Proteome of cultured primary hepatocytes from standard-diet male C57BL/6N mice (1 to 228 of 5028)

Hepatocytes were isolated by collagenase liver perfusion from male C57BL/6N mice kept on standard chow. They were plated on collagen, cultured overnight in serum-free medium and lysed without any growth-factor stimulation. These cells are the control group of a study on how a high-fat, high-sugar Western diet alters hepatocyte signalling through the HGF receptor MET.

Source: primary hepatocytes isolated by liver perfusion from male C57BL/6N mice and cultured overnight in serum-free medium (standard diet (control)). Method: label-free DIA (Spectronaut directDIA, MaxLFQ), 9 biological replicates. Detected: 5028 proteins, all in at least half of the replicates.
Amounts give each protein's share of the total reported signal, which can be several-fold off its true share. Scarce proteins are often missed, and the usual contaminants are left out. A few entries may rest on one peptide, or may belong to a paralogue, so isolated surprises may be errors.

Gstp1 [P19157]: 2.6%; Cps1 [Q8C196]: 2.4%; Fabp1 [P12710]: 1.7%; Gstm1 [P10649]: 1.2%; Adh1 [P00329]: 1.1%; Atp5f1b [P56480]: 0.98%; Atp5f1a [Q03265]: 0.97%; Aldob [Q91Y97]: 0.96%; Hmgcs2 [P54869]: 0.94%; Prdx1 [P35700]: 0.9%; Acaa2 [Q8BWT1]: 0.85%; Gapdh [P16858]: 0.84%; Actb [P60710]: 0.84%; Eef1a1 [P10126]: 0.83%; Ahcy [P50247]: 0.76%; Arg1 [Q61176]: 0.72%; Ass1 [P16460]: 0.68%; Ugt2b5 [Q8K169]: 0.63%; Ces3b [Q8VCU1]: 0.63%; Gsta3 [P30115]: 0.62%; Scp2 [P32020]: 0.6%; Glud1 [P26443]: 0.59%.
Got2 [P05202]: 0.54%; Slc25a5 [P51881]: 0.54%; Aldh2 [P47738]: 0.54%; Hspe1 [Q64433]: 0.52%; Cad [B2RQC6]: 0.51%; Rida [P52760]: 0.5%; Bhmt [O35490]: 0.47%; Ugt1a9 [Q62452]: 0.46%; Selenbp2 [A0A0R4J135]: 0.44%; Ldha [P06151]: 0.43%; Mdh2 [P08249]: 0.41%; Cat [P24270]: 0.4%; Krt8 [P11679]: 0.4%; Fbp1 [Q9QXD6]: 0.4%; Etfa [Q99LC5]: 0.39%; Otc [P11725]: 0.39%; Cox4i1 [P19783]: 0.39%; Hsp90ab1 [P11499]: 0.38%; Tst [P52196]: 0.38%; Pgk1 [P09411]: 0.37%; Ca3 [P16015]: 0.35%; Prdx6 [Q6GT24]: 0.34%.
Mdh1 [P14152]: 0.33%; Eno1 [P17182]: 0.33%; Mtco2 [P00405]: 0.33%; Gsta13 [Q6P8Q0]: 0.31%; Tuba4a [P68368]: 0.31%; Hadhb [Q99JY0]: 0.3%; Tuba1a [P68369]: 0.29%; P4hb [P09103]: 0.29%; Aldh1a1 [P24549]: 0.29%; Acaa1a [Q921H8]: 0.29%; Nudt7 [Q99P30]: 0.29%; Aldh1l1 [Q8R0Y6]: 0.29%; Akap8l [A0A494BBL1]: 0.29%; Tubb4b [P68372]: 0.28%; Atp5me [Q06185]: 0.28%; Uox [P25688]: 0.28%; Hspa8 [P63017]: 0.27%; Hadh [Q61425]: 0.27%; Gnmt [Q9QXF8]: 0.27%; Gpx1 [P11352]: 0.27%; Ces1c [P23953]: 0.26%; Acat1 [Q8QZT1]: 0.26%.
Phb1 [P67778]: 0.25%; Prdx5 [P99029]: 0.25%; Tkfc [Q8VC30]: 0.25%; Ces3a [Q63880]: 0.25%; Esd [Q9R0P3]: 0.24%; Tpi1 [P17751]: 0.24%; Etfb [Q9DCW4]: 0.24%; Krt18 [P05784]: 0.24%; Gstm6 [O35660]: 0.24%; Akr1c6 [P70694]: 0.24%; Sardh [Q99LB7]: 0.24%; Sord [Q64442]: 0.24%; Decr1 [Q9CQ62]: 0.23%; Idh1 [O88844]: 0.23%; Atp5mf [P56135]: 0.23%; Fah [P35505]: 0.22%; Ehhadh [Q9DBM2]: 0.22%; Acsm1 [Q91VA0]: 0.21%; Hspa9 [P38647]: 0.21%; Hsp90b1 [P08113]: 0.21%; Ces1d [Q8VCT4]: 0.21%; Atp5po [Q9DB20]: 0.2%.
Hspa5 [P20029]: 0.2%; Cfl1 [P18760]: 0.2%; Acadm [P45952]: 0.2%; Hspd1 [P63038]: 0.2%; Rgn [Q64374]: 0.2%; Mtch1 [Q791T5]: 0.2%; Calr [P14211]: 0.2%; Hpd [P49429]: 0.2%; Anxa5 [P48036]: 0.19%; Pygl [Q9ET01]: 0.19%; Hsd17b4 [P51660]: 0.19%; Rps16 [P14131]: 0.19%; Aldh6a1 [Q9EQ20]: 0.19%; Phb2 [O35129]: 0.19%; Pfn1 [P62962]: 0.19%; Haao [Q78JT3]: 0.18%; Eif4a2 [P10630]: 0.18%; Eef2 [P58252]: 0.18%; 2900026A02Rik [A0A1D5RLN6]: 0.18%; Rpl27a [P14115]: 0.18%; Acsl1 [P41216]: 0.18%; Dmgdh [Q9DBT9]: 0.17%.
Atp5f1c [Q91VR2]: 0.17%; Gstz1 [A0A1Y7VJZ2]: 0.17%; Asl [Q91YI0]: 0.17%; Ppia [P17742]: 0.17%; Ephx2 [P34914]: 0.17%; Alb [P07724]: 0.17%; Rps3 [P62908]: 0.17%; Ndufa4 [Q62425]: 0.16%; Eci1 [P42125]: 0.16%; Acox1 [Q9R0H0]: 0.16%; Nme1 [P15532]: 0.16%; Glyat [Q91XE0]: 0.16%; Pcx [E9QPD7]: 0.16%; Tkt [P40142]: 0.16%; Mgst1 [Q91VS7]: 0.16%; Nup85 [Q8R480]: 0.16%; Atp5mg [Q9CPQ8]: 0.15%; Lap3 [Q9CPY7]: 0.15%; Rps18 [P62270]: 0.15%; Dbi [P31786]: 0.15%; Rps10 [P63325]: 0.15%; Hsd11b1 [P50172]: 0.15%.
Grhpr [Q91Z53]: 0.15%; Rpl6 [P47911]: 0.15%; Rps9 [Q6ZWN5]: 0.14%; Prdx3 [P20108]: 0.14%; Acsf2 [Q8VCW8]: 0.14%; Rpl4 [Q9D8E6]: 0.14%; Slc25a3 [Q8VEM8]: 0.14%; Cyp2f2 [P33267]: 0.14%; Ak2 [Q9WTP6]: 0.14%; Pdia3 [P27773]: 0.14%; Hgd [O09173]: 0.14%; Dlst [Q9D2G2]: 0.14%; Uqcrc1 [Q9CZ13]: 0.13%; Ywhaz [P63101]: 0.13%; Slc25a12 [Q8BH59]: 0.13%; Sdhb [Q9CQA3]: 0.13%; Ces1f [Q91WU0]: 0.13%; Vdac1 [F2Z471]: 0.13%; Acadl [A0A0R4J083]: 0.13%; Bdh1 [Q80XN0]: 0.13%; Pctp [P53808]: 0.13%; Nipsnap1 [O55125]: 0.13%.
Aldh7a1 [Q9DBF1]: 0.13%; Etfdh [Q921G7]: 0.13%; Cth [Q8VCN5]: 0.13%; Rps25 [P62852]: 0.13%; Rpl27 [P61358]: 0.13%; Gcdh [Q60759]: 0.13%; Atp5pb [Q9CQQ7]: 0.13%; Sdha [Q8K2B3]: 0.13%; Rpl13 [P47963]: 0.12%; Ugp2 [Q91ZJ5]: 0.12%; Ugt2b36 [Q3UEP4]: 0.12%; Abhd14b [E9QN99]: 0.12%; Mttp [O08601]: 0.12%; Acads [Q07417]: 0.12%; Rpl7 [P14148]: 0.12%; Tgm2 [P21981]: 0.12%; Rpl14 [Q9CR57]: 0.12%; Ugdh [O70475]: 0.11%; Cs [Q9CZU6]: 0.11%; Rack1 [P68040]: 0.11%; Apbb3 [A0A494B9D6]: 0.11%; Pdia6 [Q3TML0]: 0.11%.
Ddost [O54734]: 0.11%; Ppa1 [Q9D819]: 0.11%; Rdh7 [O88451]: 0.11%; Echs1 [Q8BH95]: 0.11%; Ces2a [Q8QZR3]: 0.11%; Rps8 [P62242]: 0.11%; Rarres2 [Q9DD06]: 0.11%; Hsd17b10 [Q99N15]: 0.11%; Gpd1 [P13707]: 0.11%; Ugt1a1 [Q63886]: 0.11%; Ces2c [Q91WG0]: 0.11%; Csad [Q9DBE0]: 0.11%; Slc25a13 [Q9QXX4]: 0.11%; Akr1a1 [Q9JII6]: 0.1%; Cyc1 [Q9D0M3]: 0.1%; Ndufs1 [Q91VD9]: 0.1%; Atp10b [B1AWN4]: 0.1%; Fh [P97807]: 0.1%; Ugt2b34 [Q8K154]: 0.1%; Rpl18 [P35980]: 0.1%; Aldh9a1 [Q9JLJ2]: 0.1%; Sod2 [P09671]: 0.1%.
Sult2a8 [Q8BGL3]: 0.1%; Rpsa [P14206]: 0.1%; Ephx1 [Q9D379]: 0.1%; Uqcr10 [Q8R1I1]: 0.099%; Eif5a [P63242]: 0.099%; Ctsd [P18242]: 0.099%; Bphl [Q8R164]: 0.099%; Akr1c14 [Q91WT7]: 0.099%; Aco2 [Q99KI0]: 0.099%; Cycs [P62897]: 0.098%; Abcd3 [P55096]: 0.098%; Dstn [Q9R0P5]: 0.098%; Rpl22 [P67984]: 0.097%; Rplp0 [P14869]: 0.097%; Cyb5r3 [Q9DCN2]: 0.095%; Ssr4 [Q62186]: 0.095%; Shmt2 [Q9CZN7]: 0.095%; Qdpr [Q8BVI4]: 0.094%; Keg1 [Q9DCY0]: 0.092%; Hsp90aa1 [P07901]: 0.092%; Rpn1 [Q91YQ5]: 0.092%; Aadac [Q99PG0]: 0.091%.
Rps7 [P62082]: 0.091%; Uqcrfs1 [Q9CR68]: 0.091%; Pipox [Q9D826]: 0.09%; Suclg2 [Q9Z2I8]: 0.09%; Pecr [Q99MZ7]: 0.09%; Ugt2a3 [Q8BWQ1]: 0.088%; Ndufa13 [Q9ERS2]: 0.088%; Aldh4a1 [Q8CHT0]: 0.088%.

Hepatocyte metabolism dominates the top of the list. It includes the urea-cycle enzymes carbamoyl-phosphate synthase 1, ornithine transcarbamylase, argininosuccinate synthase and arginase-1, along with liver fatty acid-binding protein, several glutathione S-transferases and UDP-glucuronosyltransferases, and mitochondrial enzymes of ketogenesis and fatty-acid oxidation. Glutathione S-transferase P1 ranks first, which fits its high expression in male mouse liver. Values are each protein's share of the summed intensity, not absolute amounts. Because the cells spent a night in culture after isolation, some levels may differ from those in the intact liver.